Protein content of Trypanosoma cruzi Dm28c epimastigotes at early stationary phase (rows 1–527 of 3695)

Trypanosoma cruzi, the parasite that causes Chagas disease, multiplies as epimastigotes in the insect gut. These Dm28c epimastigotes were grown for five days in liver infusion tryptose medium with fetal bovine serum until they reached early stationary phase. Whole-cell protein extracts were measured by LC-MS/MS against an isotope-labelled parasite reference, and the unlabelled signal reflects the sample itself.

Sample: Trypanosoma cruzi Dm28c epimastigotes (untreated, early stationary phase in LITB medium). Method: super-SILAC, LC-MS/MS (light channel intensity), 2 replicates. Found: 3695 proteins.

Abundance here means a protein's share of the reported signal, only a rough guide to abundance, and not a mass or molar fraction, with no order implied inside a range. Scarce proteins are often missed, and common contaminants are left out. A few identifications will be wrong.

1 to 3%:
* TCDM_00059 (Prostaglandin F2alpha synthase)
* TCDM_00696 (Pyruvate phosphate dikinase)
* TCDM_01229 (Elongation factor 2)
* TCDM_04654 (Elongation factor 1-alpha)
* TCDM_06775 (Heat shock protein 85)
* TCDM_13503 (Beta-tubulin)

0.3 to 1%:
* TCDM_00118 (Gim5A protein)
* TCDM_00169 (Cystathione gamma lyase)
* TCDM_00490 (Aldo-keto reductase)
* TCDM_00508 (ADP,ATP carrier protein 1)
* TCDM_01107 (Fructose-bisphosphate aldolase)
* TCDM_01572 (Heat shock protein)
* TCDM_02134 (Glyceraldehyde-3-phosphate dehydrogenase)
* TCDM_02343 (Aconitate hydratase)
* TCDM_02375 (Alcohol dehydrogenase)
* TCDM_02643 (Uncharacterized protein)
* TCDM_02841 (Amidinotransferase)
* TCDM_03088 (Arginine kinase)
* TCDM_03103 (Glutamate dehydrogenase)
* TCDM_03118 (Protein kinase)
* TCDM_03298 (Nucleoside phosphorylase)
* TCDM_03483 (Flagellum targeting protein kharon1)
* TCDM_03590 (D-isomer specific 2-hydroxyacid dehydrogenase-protein)
* TCDM_04026 (Malate dehydrogenase)
* TCDM_04067 (Enolase)
* TCDM_04102 (AAA+ ATPase domain-containing protein)
* TCDM_04644 (Hexokinase)
* TCDM_04704 (Aminotransferase class IV)
* TCDM_04788 (Succinyl-CoA ligase)
* TCDM_05015 (Cytochrome c oxidase subunit IV)
* TCDM_05266 (Heat shock protein)
* TCDM_05454 (Glycosomal phosphoenolpyruvate carboxykinase)
* TCDM_05540 (Cytoskeleton-associated protein CAP5.5)
* TCDM_05641 (Actin)
* TCDM_06028 (Uncharacterized protein)
* TCDM_06069 (Peptidase M20/M25/M40)
* TCDM_06239 (Eukaryotic initiation factor 4a)
* TCDM_06784 (Thiol-dependent reductase 1)
* TCDM_07023 (ATP synthase subunit alpha)
* TCDM_07587 (Adenosylhomocysteinase)
* TCDM_07868 (Glucose-regulated protein 78)
* TCDM_07871 (Activated protein kinase C receptor homolog)
* TCDM_07976 (Glutamamyl carboxypeptidase)
* TCDM_08011 (1,2-Dihydroxy-3-keto-5-methylthiopentene dioxygenase)
* TCDM_08082 (Flagellar calcium-binding protein)
* TCDM_08090 (ATP synthase subunit beta)
* TCDM_08293 (Methyltransferase)
* TCDM_08367 (Glucose-regulated protein 78)
* TCDM_08438 (Threonyl-tRNA synthetase)
* TCDM_09531 (Hydroxymethylglutaryl-coenzyme A synthase N-terminal domain-containing protein)
* TCDM_09940 (Delta-1-pyrroline-5-carboxylate dehydrogenase)
* TCDM_10134 (Glutamate dehydrogenase)
* TCDM_10682 (EF-hand domain-containing protein)
* TCDM_10814 (Acetylornithine deacetylase)
* TCDM_12392 (Tubulin/FtsZ 2-layer sandwich domain-containing protein)
* TCDM_13771 (Histone H4)

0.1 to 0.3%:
* pfk (ATP-dependent 6-phosphofructokinase)
* TCDM_00031 (Mitochondrial carrier protein)
* TCDM_00069 (Polyadenylate-binding protein)
* TCDM_00106 (T-complex protein 1)
* TCDM_00116 (DUF4201 domain-containing protein)
* TCDM_00158 (6-phosphogluconate dehydrogenase, decarboxylating)
* TCDM_00228 (Galactokinase-like protein)
* TCDM_00273 (60S ribosomal protein L13)
* TCDM_00291 (SAM domain-containing protein)
* TCDM_00344 (C6H2-type domain-containing protein)
* TCDM_00363 (ATP-dependent DEAD/H RNA helicase)
* TCDM_00417 (Pyruvate kinase)
* TCDM_00445 (Uncharacterized protein)
* TCDM_00483 (ATP-dependent RNA helicase)
* TCDM_00505 (Aminopeptidase)
* TCDM_00585 (Seryl-tRNA synthetase)
* TCDM_00612 (14-3-3 protein)
* TCDM_00707 (Lanosterol 14-alpha-demethylase)
* TCDM_00802 (Triosephosphate isomerase)
* TCDM_00813 (Malic enzyme)
* TCDM_00869 (Aspartate aminotransferase)
* TCDM_01248 (Glucose-regulated protein 78)
* TCDM_01378 (60S ribosomal protein L7)
* TCDM_01533 (DJ-1/PfpI domain-containing protein)
* TCDM_01553 (Carboxypeptidase)
* TCDM_01567 (Uncharacterized protein)
* TCDM_01690 (60S ribosomal protein L7a)
* TCDM_01987 (Phosphatase 2C)
* TCDM_02058 (Uncharacterized protein)
* TCDM_02068 (S-adenosylmethionine synthase)
* TCDM_02157 (Small glutamine-rich tetratricopeptide repeat protein)
* TCDM_02290 (2-oxoglutarate dehydrogenase E1 component)
* TCDM_02373 (Elongation factor Tu)
* TCDM_02558 (Uncharacterized protein)
* TCDM_02659 (Pyrroline-5-carboxylate synthetase-like protein)
* TCDM_02683 (Chaperonin alpha subunit)
* TCDM_02689 (Dihydrolipoyl dehydrogenase)
* TCDM_02783 (Ribosomal protein L13)
* TCDM_02981 (Hsc70-interacting protein)
* TCDM_03038 (Lipophosphoglycan biosynthetic protein)
* TCDM_03193 (Clathrin heavy chain)
* TCDM_03233 (Cell division cycle protein)
* TCDM_03358 (Aminopeptidase P)
* TCDM_03377 (Kinetoplastid membrane protein KMP-11)
* TCDM_03402 (Reiske iron-sulfur protein)
* TCDM_03689 (Putative ATP-dependent DEAD/H RNA helicase)
* TCDM_03925 (Mitochondrial RNA binding complex 1 subunit)
* TCDM_03948 (2-oxoisovalerate dehydrogenase beta subunit)
* TCDM_03978 (Thermostable carboxypeptidase 1)
* TCDM_03984 (Putative 2-aminoethylphosphonate:pyruvateaminotransferase-likeprotein,putative)
* TCDM_03985 (Putative 2-aminoethylphosphonate:pyruvateaminotransferase-likeprotein,putative)
* TCDM_03994 (3,2-trans-enoyl-CoA isomerase)
* TCDM_04101 (Chaperonin alpha subunit)
* TCDM_04105 (Squalene monooxygenase)
* TCDM_04204 (RNA helicase)
* TCDM_04262 (Succinate dehydrogenase flavoprotein subunit)
* TCDM_04279 (60S ribosomal protein L4)
* TCDM_04319 (Uncharacterized protein)
* TCDM_04366 (Mitochondrial DNA polymerase beta)
* TCDM_04420 (Chaperonin containing t-complex protein)
* TCDM_04519 (60S acidic ribosomal protein P0)
* TCDM_04530 (ATP-dependent RNA helicase)
* TCDM_04540 (Chaperonin containing t-complex protein)
* TCDM_04713 (Asparaginyl-tRNA synthetase)
* TCDM_04768 (Dihydrolipoamide acetyltransferase)
* TCDM_04844 (Vacuolar-type proton translocating pyrophosphatase 1)
* TCDM_05026 (Alanine aminotransferase)
* TCDM_05039 (Glucose-6-phosphate isomerase)
* TCDM_05217 (T-complex protein 1 subunit gamma)
* TCDM_05264 (Pyruvate dehydrogenase E1 component subunit alpha)
* TCDM_05339 (Uncharacterized protein)
* TCDM_05464 (Trypanothione synthetase)
* TCDM_05750 (DNA2/NAM7 helicase helicase domain-containing protein)
* TCDM_05896 (Thioredoxin domain-containing protein)
* TCDM_05955 (2,3-bisphosphoglycerate-independent phosphoglycerate mutase)
* TCDM_05967 (Histidine ammonia-lyase)
* TCDM_05968 (Uncharacterized protein)
* TCDM_05987 (Chaperonin)
* TCDM_05990 (Protein disulfide isomerase)
* TCDM_06036 (Glycerate kinase)
* TCDM_06077 (Kinetoplast DNA-associated protein)
* TCDM_06126 (Calcium-transporting ATPase)
* TCDM_06214 (Tricarboxylate carrier)
* TCDM_06384 (Dipeptidyl-peptidase)
* TCDM_06407 (Acyl-CoA dehydrogenase)
* TCDM_06603 (Cytochrome P450)
* TCDM_06634 (Dynein heavy chain)
* TCDM_06709 (C2 domain-containing protein)
* TCDM_06962 (Succinate dehydrogenase [ubiquinone] flavoprotein subunit, mitochondrial)
* TCDM_07253 (Transketolase)
* TCDM_07254 (40S ribosomal protein S8)
* TCDM_07430 (Uncharacterized protein)
* TCDM_07494 (Stress-induced protein sti1)
* TCDM_07580 (14-3-3 protein)
* TCDM_07607 (Nascent polypeptide-associated complex subunit beta)
* TCDM_07645 (EF-hand domain-containing family member C2)
* TCDM_07647 (2-oxoglutarate dehydrogenase subunit)
* TCDM_07659 (Isocitrate dehydrogenase)
* TCDM_07745 (Regulatory subunit of protein kinase a-like protein)
* TCDM_07792 (Paraflagellar rod protein 3)
* TCDM_07857 (Malate dehydrogenase)
* TCDM_07893 (FAD-binding FR-type domain-containing protein)
* TCDM_07951 (60S ribosomal protein L5)
* TCDM_07959 (40S ribosomal protein S6)
* TCDM_08046 (Uncharacterized protein)
* TCDM_08056 (Transaldolase)
* TCDM_08240 (Ribonucleoside-diphosphate reductase small chain)
* TCDM_08270 (Inositol-3-phosphate synthase)
* TCDM_08325 (Succinate--CoA ligase [ADP-forming] subunit alpha, mitochondrial)
* TCDM_08441 (Mitochondrial processing peptidase)
* TCDM_08491 (Aspartyl-tRNA synthetase)
* TCDM_08673 (Leucyl-tRNA synthetase)
* TCDM_08696 (Aminopeptidase)
* TCDM_08701 (3-ketoacyl-CoA thiolase)
* TCDM_08804 (Methylthioadenosine phosphorylase)
* TCDM_08842 (DUF7623 domain-containing protein)
* TCDM_08977 (Heat shock protein DNAJ)
* TCDM_09013 (Carboxypeptidase)
* TCDM_09015 (T-complex protein 1 subunit delta)
* TCDM_09350 (ATP-dependent Clp protease subunit)
* TCDM_09422 (Calpain cysteine peptidase)
* TCDM_09424 (Calpain-like cysteine peptidase)
* TCDM_09537 (2-amino-3-ketobutyrate coenzyme A ligase)
* TCDM_09541 (Fatty acid desaturase)
* TCDM_09598 (DUF7623 domain-containing protein)
* TCDM_09599 (Calpain catalytic domain-containing protein)
* TCDM_09871 (Inosine-5-monophosphate dehydrogenase)
* TCDM_10116 (CS domain-containing protein)
* TCDM_10378 (Putative malate dehydrogenase)
* TCDM_10422 (Calreticulin)
* TCDM_10529 (3,2-trans-enoyl-CoA isomerase)
* TCDM_10537 (Uncharacterized protein)
* TCDM_10700 (Uncharacterized protein)
* TCDM_10705 (Tryparedoxin peroxidase)
* TCDM_11018 (P27 protein)
* TCDM_11091 (Putative thimet oligopeptidase, putative,metallo-peptidase, clan MA(E), family M3)
* TCDM_11153 (Retrotransposon hot spot (RHS) protein)
* TCDM_11175 (Retrotransposon hot spot (RHS) protein)
* TCDM_11669 (Trypanothione reductase)
* TCDM_11859 (Retrotransposon hot spot protein (RHS))
* TCDM_12171 (ATP-dependent Clp protease subunit)
* TCDM_12759 (Retrotransposon hot spot protein (RHS))
* TCDM_13763 (Cytochrome b5)
* TCDM_13950 (Glutathione peroxidase)
* TCDM_13980 (40S ribosomal protein S11)
* TCDM_14158 (Nucleosome assembly protein)
* TCDM_14211 (Glycosomal membrane protein)
* TCDM_14216 (40S ribosomal protein S5)
* TCDM_14238 (Peptidyl-prolyl cis-trans isomerase)
* TCDM_14270 (Peptide methionine sulfoxide reductase)
* TCDM_14278 (40S ribosomal protein S16)
* TCDM_14332 (40S ribosomal protein S27)
* TCDM_14375 (Ribosomal protein S25)
* TCDM_14423 (60S ribosomal protein L13a)
* TCDM_14453 (Ribose 5-phosphate isomerase)
* TCDM_14509 (40S ribosomal protein S15A)
* TCDM_14510 (Short-chain dehydrogenase)
* TCDM_14523 (Protein disulfide isomerase)
* TCDM_14526 (Phosphoglycerate kinase)

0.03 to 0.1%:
* DED1 (ATP-dependent RNA helicase DED1)
* EIF6 (Eukaryotic translation initiation factor 6)
* TCDM_00022 (CS domain-containing protein)
* TCDM_00086 (Rab7 GTP binding protein)
* TCDM_00192 (Ubiquitin-activating enzyme e1)
* TCDM_00193 (Putative ubiquitin-activating enzyme e1)
* TCDM_00251 (Aminopeptidase)
* TCDM_00259 (Enoyl-CoA hydratase)
* TCDM_00285 (Serine/threonine protein kinase)
* TCDM_00323 (Elongation initiation factor 2 alpha subunit)
* TCDM_00376 (Quinone oxidoreductase)
* TCDM_00418 (Nuclear segregation protein)
* TCDM_00466 (Uncharacterized protein)
* TCDM_00468 (Uncharacterized protein)
* TCDM_00495 (Uncharacterized protein)
* TCDM_00499 (Fibrillarin)
* TCDM_00504 (Protein kinase)
* TCDM_00519 (RNA-binding protein)
* TCDM_00524 (RNA-binding protein)
* TCDM_00553 (Arginase)
* TCDM_00598 (Proteasome alpha 7 subunit)
* TCDM_00653 (Aminopeptidase)
* TCDM_00671 (EF-hand domain-containing protein)
* TCDM_00673 (Uncharacterized protein)
* TCDM_00679 (AB hydrolase-1 domain-containing protein)
* TCDM_00812 (Malic enzyme)
* TCDM_00874 (Fumarate hydratase)
* TCDM_01035 (ARM-like helical domain-containing protein)
* TCDM_01190 (Ubiquitin-like protein)
* TCDM_01242 (N-acetylglucosamine-6-phosphate deacetylase-like protein)
* TCDM_01307 (Asparagine synthetase a)
* TCDM_01461 (dTDP-glucose 4,6-dehydratase)
* TCDM_01468 (Pyridoxal kinase)
* TCDM_01484 (Importin subunit alpha)
* TCDM_01513 (Adenosine kinase)
* TCDM_01578 (Succinyl-CoA:3-ketoacid-coenzyme A transferase)
* TCDM_01624 (Phosphoribosylpyrophosphate synthetase)
* TCDM_01672 (Polyadenylate-binding protein)
* TCDM_01885 (Bifunctional dihydrofolate reductase-thymidylate synthase)
* TCDM_01966 (Isocitrate dehydrogenase (NADP(+)))
* TCDM_01989 (Mucin-associated surface protein (MASP))
* TCDM_02002 (Kinesin)
* TCDM_02065 (Lanosterol 14-alpha-demethylase)
* TCDM_02077 (Protein mkt1)
* TCDM_02085 (Phosphoglycerate kinase)
* TCDM_02086 (Calmodulin)
* TCDM_02094 (UV excision repair RAD23-like protein)
* TCDM_02101 (Glutamyl-tRNA synthetase)
* TCDM_02105 (3-hydroxy-3-methylglutaryl coenzyme A reductase)
* TCDM_02119 (Homoserine kinase)
* TCDM_02127 (Eukaryotic translation initiation factor 3 subunit 7-like protein)
* TCDM_02137 (Aldehyde dehydrogenase)
* TCDM_02151 (Chaperonin HSP60/CNP60)
* TCDM_02199 (Uncharacterized protein)
* TCDM_02223 (Ubiquinone biosynthesis methyltransferase)
* TCDM_02252 (Hslvu complex proteolytic subunit)
* TCDM_02303 (Cysteine synthase)
* TCDM_02352 (RNA-binding protein)
* TCDM_02367 (Citrate synthase)
* TCDM_02411 (UTP-glucose-1-phosphate uridylyltransferase 2)
* TCDM_02435 (Coatomer subunit alpha)
* TCDM_02452 (ER membrane protein complex subunit 1)
* TCDM_02480 (Dynein heavy chain)
* TCDM_02490 (Phosphomannomutase-like protein)
* TCDM_02498 (V-type ATPase)
* TCDM_02519 (Uncharacterized protein)
* TCDM_02525 (Pyrroline-5-carboxylate reductase)
* TCDM_02535 (Proteasome regulatory ATPase subunit 1)
* TCDM_02541 (Proteasome regulatory ATPase subunit 2)
* TCDM_02546 (RESC1/2 CYTH-like domain-containing protein)
* TCDM_02681 (Glucosamine-6-phosphate isomerase)
* TCDM_02750 (DNA helicase)
* TCDM_02777 (Regulatory subunit of protein kinase a-like protein)
* TCDM_02831 (glucose-6-phosphate 1-epimerase)
* TCDM_02843 (DNA helicase)
* TCDM_02875 (RNA-editing substrate-binding complex 6 protein domain-containing protein)
* TCDM_02887 (60S ribosomal protein L18)
* TCDM_02904 (Proteasome regulatory ATPase subunit 2)
* TCDM_02927 (Paraflagellar rod component)
* TCDM_02949 (Aminopeptidase)
* TCDM_02953 (Tryptophanyl-tRNA synthetase)
* TCDM_02960 (26S proteasome regulatory non-ATPase subunit)
* TCDM_03030 (Elongation factor Ts, mitochondrial)
* TCDM_03040 (U-box domain protein)
* TCDM_03108 (Nucleosome assembly protein-like protein)
* TCDM_03142 (Nucleolar protein)
* TCDM_03150 (Glutaminyl-tRNA synthetase)
* TCDM_03151 (Proliferating cell nuclear antigen)
* TCDM_03196 (Proteasome subunit alpha type)
* TCDM_03208 (Serine/threonine protein kinase)
* TCDM_03285 (Small GTP-binding protein Rab11)
* TCDM_03326 (Rab1 small GTP-binding protein)
* TCDM_03380 (RNA-binding protein)
* TCDM_03509 (Isoleucyl-tRNA synthetase)
* TCDM_03536 (L-2-hydroxyglutarate dehydrogenase, mitochondrial)
* TCDM_03603 (Uncharacterized protein)
* TCDM_03631 (NADH-dependent fumarate reductase)
* TCDM_03718 (Prohibitin)
* TCDM_03754 (Heat shock protein)
* TCDM_03809 (Flagellum attachment zone protein 3)
* TCDM_03905 (Prohibitin)
* TCDM_03977 (Ras-related GTP-binding protein)
* TCDM_04015 (Ascorbate-dependent peroxidase)
* TCDM_04049 (DUF1479 domain protein)
* TCDM_04053 (Eukaryotic translation initiation factor 5)
* TCDM_04158 (Adenylate kinase)
* TCDM_04186 (2-oxoisovalerate dehydrogenase alpha subunit)
* TCDM_04206 (Letm1 RBD domain-containing protein)
* TCDM_04244 (Proteasome subunit alpha type)
* TCDM_04248 (Proteasome subunit alpha type)
* TCDM_04251 (ATP synthase F1 subunit gamma protein)
* TCDM_04259 (High mobility group protein)
* TCDM_04261 (Guanine deaminase)
* TCDM_04267 (Generic methyltransferase)
* TCDM_04302 (Carnitine/choline acetyltransferase)
* TCDM_04347 (Ribose-phosphate pyrophosphokinase)
* TCDM_04357 (Translation initiation factor)
* TCDM_04396 (Phenylalanyl-tRNA synthetase alpha chain)
* TCDM_04405 (TNase-like domain-containing protein)
* TCDM_04424 (Dynein)
* TCDM_04472 (phenylalanine--tRNA ligase)
* TCDM_04483 (Eukaryotic peptide chain release factor subunit 1)
* TCDM_04509 (Proteasome regulatory non-ATPase subunit 3)
* TCDM_04526 (Arginyl-tRNA synthetase)
* TCDM_04541 (Eukaryotic translation initiation factor 3 subunit)
* TCDM_04545 (Uncharacterized protein)
* TCDM_04552 (Ribonucleoside-diphosphate reductase)
* TCDM_04570 (Serine/threonine-protein phosphatase)
* TCDM_04657 (Mitochondrial processing peptidase alpha subunit)
* TCDM_04668 (Uncharacterized protein)
* TCDM_04684 (Dihydrolipoamide acetyltransferase)
* TCDM_04722 (Glycoside hydrolase family 65 central catalytic domain-containing protein)
* TCDM_04728 (Thioredoxin)
* TCDM_04758 (Short chain 3-hydroxyacyl-CoA dehydrogenase)
* TCDM_04811 (Uncharacterized protein)
* TCDM_04889 (Thiolase protein-like protein)
* TCDM_04950 (Sterol C-24 reductase)
* TCDM_05004 (Flagellar attachment zone protein 1 conserved domain-containing protein)
* TCDM_05053 (ATP-dependent zinc metallopeptidase)
* TCDM_05062 (Mannose-6-phosphate isomerase)
* TCDM_05104 (UDP-GlcNAc:polypeptide N-acetylglucosaminyltransferase)
* TCDM_05145 (Phosphoribulokinase/uridine kinase domain-containing protein)
* TCDM_05157 (Translation initiation factor)
* TCDM_05161 (Macro domain-containing protein)
* TCDM_05189 (Succinate dehydogenase/fumarate reductase N-terminal domain-containing protein)
* TCDM_05201 (Dynein heavy chain)
* TCDM_05295 (Prolyl-tRNA synthetase)
* TCDM_05346 (PCI domain-containing protein)
* TCDM_05355 (Uncharacterized protein)
* TCDM_05391 (Elongation of fatty acids protein)
* TCDM_05590 (Hypoxanthine-guanine phosphoribosyltransferase)
* TCDM_05606 (Leucyl-tRNA synthetase)
* TCDM_05608 (CCR4-Not complex component Not1 C-terminal domain-containing protein)
* TCDM_05609 (CCR4-NOT transcription complex subunit 1)
* TCDM_05619 (PCI domain-containing protein)
* TCDM_05647 (RNA-binding protein)
* TCDM_05654 (Plasma membrane ATPase)
* TCDM_05688 (Nascent polypeptide associated complex subunit)
* TCDM_05764 (Eukaryotic translation initiation factor 2 subunit)
* TCDM_05821 (Myosin heavy chain MYA2)
* TCDM_05919 (Proteasome alpha 3 subunit)
* TCDM_05965 (Prolyl oligopeptidase)
* TCDM_05994 (Eukaryotic translation initiation factor 3 subunit 8)
* TCDM_06006 (Uncharacterized protein)
* TCDM_06071 (3-ketoacyl-CoA reductase)
* TCDM_06133 (Eukaryotic translation initiation factor 3 subunit)
* TCDM_06188 (Putative glutamine hydrolysing (Not ammonia-dependent) carbomoyl phosphate synthase,putative)
* TCDM_06206 (Fatty acyl CoA synthetase 2)
* TCDM_06208 (Fatty acyl CoA synthetase 2)
* TCDM_06263 (Alkyl-dihydroxyacetone phosphate synthase)
* TCDM_06272 (2-hydroxy-3-oxopropionate reductase)
* TCDM_06392 (2-oxoglutarate dehydrogenase)
* TCDM_06420 (Coatomer subunit gamma)
* TCDM_06442 (Heat shock protein HslVU)
* TCDM_06461 (Protein phosphatase 2C)
* TCDM_06471 (Ribonucleoprotein p18)
* TCDM_06527 (RAB GDP dissociation inhibitor alpha)
* TCDM_06590 (Glucokinase)
* TCDM_06595 (Tyrosine aminotransferase)
* TCDM_06677 (TOG domain-containing protein)
* TCDM_06700 (Retrotransposon hot spot (RHS) protein)
* TCDM_06702 (Glutaredoxin domain-containing protein)
* TCDM_06729 (Serine hydroxymethyltransferase)
* TCDM_06736 (Ubiquitin/ribosomal protein S27a)
* TCDM_06747 (Uncharacterized protein)
* TCDM_06752 (Protein kinase)
* TCDM_06755 (Unspecified product)
* TCDM_06757 (CSD domain-containing protein)
* TCDM_06782 (HNRNPA)
* TCDM_06825 (Uncharacterized protein)
* TCDM_06891 (Mitochondrial processing peptidase alpha subunit)
* TCDM_07100 (Proteasome regulatory non-ATPase subunit 2)
* TCDM_07178 (Heterogeneous nuclear ribonucleoprotein H/F)
* TCDM_07183 (RESC1/2 CYTH-like domain-containing protein)
* TCDM_07218 (Lysophospholipase)
* TCDM_07262 (Paraflagellar rod component par4)
* TCDM_07264 (Major vault protein)
* TCDM_07278 (Dihydrolipoamide branched chain transacylase)
* TCDM_07304 (Uracil phosphoribosyltransferase)
* TCDM_07381 (Beta prime cop protein)
* TCDM_07391 (Ribosomal protein L38)
* TCDM_07431 (Uncharacterized protein)
* TCDM_07435 (Glycerol-3-phosphate dehydrogenase)
* TCDM_07459 (Cilia- and flagella-associated protein 52)
* TCDM_07495 (Uncharacterized protein)
* TCDM_07608 (60S ribosomal protein L34)
* TCDM_07629 (Uncharacterized protein)
* TCDM_07668 (Nucleolar protein)
* TCDM_07694 (Uncharacterized protein)
* TCDM_07700 (Calpain-like cysteine peptidase)
* TCDM_07814 (GRAM domain-containing protein)
* TCDM_07833 (Putative Unc104-like kinesin)
* TCDM_07931 (Nitrilase)
* TCDM_07983 (Golgi/lysosome glycoprotein)
* TCDM_08028 (Uncharacterized protein)
* TCDM_08155 (Glycosomal membrane protein)
* TCDM_08166 (ABC transporter)
* TCDM_08178 (Lysine--tRNA ligase)
* TCDM_08179 (Acetylornithine deacetylase)
* TCDM_08229 (Eukaryotic translation initiation factor 3 subunit a)
* TCDM_08231 (Retrotransposon hot spot (RHS) protein)
* TCDM_08245 (Oligopeptidase B)
* TCDM_08257 (Metal binding protein)
* TCDM_08267 (Uncharacterized protein)
* TCDM_08350 (Acetyl-coenzyme A synthetase)
* TCDM_08375 (Uncharacterized protein)
* TCDM_08376 (Haloacid dehalogenase-like hydrolase)
* TCDM_08465 (Histidyl-tRNA synthetase)
* TCDM_08466 (Nitrate reductase)
* TCDM_08577 (Serine/threonine-protein kinase a)
* TCDM_08578 (Acetyl-CoA carboxylase)
* TCDM_08637 (Alanyl-tRNA synthetase)
* TCDM_08678 (Uncharacterized protein)
* TCDM_08690 (Adenylosuccinate synthetase)
* TCDM_08720 (Mitochondrial RNA binding protein)
* TCDM_08767 (Uncharacterized protein)
* TCDM_08772 (Cyclophilin)
* TCDM_08783 (Phosphatidylinositol 4-phosphate 5-kinase)
* TCDM_08833 (ODAD1 central coiled coil region domain-containing protein)
* TCDM_08893 (Aminoglycoside phosphotransferase domain-containing protein)
* TCDM_08956 (Uncharacterized protein)
* TCDM_08968 (Ubiquitin-activating enzyme e1)
* TCDM_09027 (IFT80/172/WDR35 TPR domain-containing protein)
* TCDM_09075 (Inosine-5-monophosphate dehydrogenase)
* TCDM_09201 (FHA domain-containing protein)
* TCDM_09229 (NAA35-like TPR repeats domain-containing protein)
* TCDM_09280 (NAD(P)-dependent steroid dehydrogenase protein)
* TCDM_09331 (Ribonuclease mar1)
* TCDM_09423 (Calpain-like cysteine peptidase)
* TCDM_09452 (Glucosidase II subunit alpha)
* TCDM_09503 (DNA topoisomerase 2)
* TCDM_09676 (Retrotransposon hot spot (RHS) protein)
* TCDM_09750 (Axoneme central apparatus protein)
* TCDM_09757 (Coatomer subunit beta)
* TCDM_09813 (Trichohyalin-plectin-homology domain-containing protein)
* TCDM_09867 (Peptidylprolyl isomerase)
* TCDM_10080 (Obg-like ATPase 1)
* TCDM_10092 (NADH-cytochrome b5 reductase)
* TCDM_10416 (Uncharacterized protein)
* TCDM_10966 (Retrotransposon hot spot (RHS) protein)
* TCDM_11062 (Chaperone DNAJ protein)
* TCDM_11090 (Putative thimet oligopeptidase, putative,metallo-peptidase, clan MA(E), family M3)
* TCDM_11273 ((H )-ATPase G subunit)
* TCDM_11281 (Retrotransposon hot spot (RHS) protein)
* TCDM_11283 (Retrotransposon hot spot (RHS) protein)
* TCDM_11424 (C2 domain-containing protein)
* TCDM_11574 (6-phosphogluconolactonase)
* TCDM_11676 (Glucose-6-phosphate dehydrogenase)
* TCDM_11999 (Trifunctional enzyme alpha subunit)
* TCDM_12365 (Retrotransposon hot spot (RHS) protein)
* TCDM_12526 (NADH-cytochrome b5 reductase)
* TCDM_12527 (Proteasome regulatory ATPase subunit 2)
* TCDM_12607 (Retrotransposon hot spot protein (RHS))
* TCDM_12658 (Short chain dehydrogenase)
* TCDM_12808 (Dynamin-like protein)
* TCDM_13059 (Retrotransposon hot spot (RHS) protein)
* TCDM_13604 (Saccharopine dehydrogenase)
* TCDM_13663 (Glutamine synthetase)
* TCDM_13818 (60S ribosomal protein L14)
* TCDM_13834 (40S ribosomal protein S13)
* TCDM_13854 (BAR domain-containing protein)
* TCDM_13931 (Ubiquinol-cytochrome c reductase subunit 7)
* TCDM_13942 (Dynein light chain)
* TCDM_13966 (Ribosomal protein S19)
* TCDM_13970 (Paraflagellar rod component)
* TCDM_14025 (Phosphoglucomutase)
* TCDM_14028 (Protein tyrosine phosphatase)
* TCDM_14033 (Histone H3)
* TCDM_14059 (U-rich RNA-binding protein UBP-2)
* TCDM_14074 (Ubiquitin-conjugating enzyme e2)
* TCDM_14107 (Acyl-CoA dehydrogenase)
* TCDM_14195 (Heat shock protein 20)
* TCDM_14196 (Transmembrane protein)
* TCDM_14221 (Peptidase t)
* TCDM_14224 (Uncharacterized protein)
* TCDM_14237 (Histone H2B)
* TCDM_14291 (Adenosine 5-monophosphoramidase)
* TCDM_14305 (Uncharacterized protein)
* TCDM_14317 (Valyl-tRNA synthetase)
* TCDM_14322 (60S ribosomal subunit protein L31)
* TCDM_14336 (Ras-related protein rab-2a)
* TCDM_14344 (Translationally controlled tumor protein (TCTP))
* TCDM_14371 (Stress-response A/B barrel domain-containing protein)
* TCDM_14382 (ACB domain-containing protein)
* TCDM_14383 (Ubiquitin-conjugating enzyme-like protein)
* TCDM_14387 (Uncharacterized protein)
* TCDM_14392 (Mitochondrial RNA-binding protein 2)
* TCDM_14430 (Thymidylate kinase-like domain-containing protein)
* TCDM_14496 (Bromo domain-containing protein)
* TCDM_14504 (Cytochrome b5-like protein)
* TCDM_14515 (S-phase kinase-associated protein)
* TCDM_14524 (Ribosomal protein L36)

Glycolytic and glycosomal enzymes rank near the top, including pyruvate phosphate dikinase, enolase, hexokinase, glyceraldehyde-3-phosphate dehydrogenase and phosphoenolpyruvate carboxykinase. Chaperones (HSP85, GRP78), elongation factors and tubulin are also prominent. Glutamate dehydrogenase reflects the amino-acid-based energy metabolism typical of these parasites, and arginine kinase their phosphoarginine energy buffer.